Macaca mulatta TPD52, Tumor protein D52

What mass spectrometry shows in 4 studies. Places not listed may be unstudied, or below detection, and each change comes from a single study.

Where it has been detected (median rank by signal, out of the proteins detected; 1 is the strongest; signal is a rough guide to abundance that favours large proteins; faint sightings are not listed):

• hippocampus; no. 710 of 5800 (1 study)
• duodenum; no. 790 of 5900 (1 study)
• supramarginal gyrus; no. 820 of 6200 (1 study)
• kidney; no. 930 of 5900 (1 study)
• skin of back; no. 1100 of 5300 (1 study)
• pancreas; no. 1100 of 5300 (1 study)
• ileocecum; no. 1200 of 5300 (1 study)
• cecum; no. 1300 of 6500 (1 study)
• stomach; no. 1400 of 6600 (1 study)
• hypothalamus; no. 1300 of 6100 (1 study)
• entorhinal cortex; no. 620 of 1300 (1 study)
• dorsolateral prefrontal cortex; no. 620 of 1100 (1 study)
• facial skin; no. 1100 of 3400 (1 study)
• thyroid gland; no. 1400 of 5000 (1 study)
• pituitary gland; no. 1700 of 7200 (1 study)
• superior temporal gyrus; no. 1700 of 6000 (1 study)
• primary visual cortex; no. 780 of 1200 (1 study)
• frontal pole; no. 2000 of 6000 (1 study)
• fallopian tube; no. 2300 of 6400 (1 study)
• spleen; no. 2400 of 6400 (1 study)
• thymus; no. 2600 of 6800 (1 study)
• aortic arch; no. 2300 of 4800 (1 study)
• lung; no. 2800 of 6200 (1 study)
• liver; no. 2600 of 4900 (1 study)
• adrenal gland; no. 3500 of 7100 (1 study)
• carotid artery; no. 3000 of 4500 (1 study)

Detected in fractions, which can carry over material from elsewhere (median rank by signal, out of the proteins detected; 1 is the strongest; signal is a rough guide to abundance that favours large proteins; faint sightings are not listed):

• prefrontal cortex, heat-stable fraction; no. 150 of 1200 (1 study)

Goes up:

• albumin-depleted amniotic fluid from pregnant rhesus macaques | gestation day 110 vs day 85 | 2.3-fold (n=7)
• albumin-depleted amniotic fluid from pregnant rhesus macaques | gestation day 135 vs day 85 | 2-fold (n=7)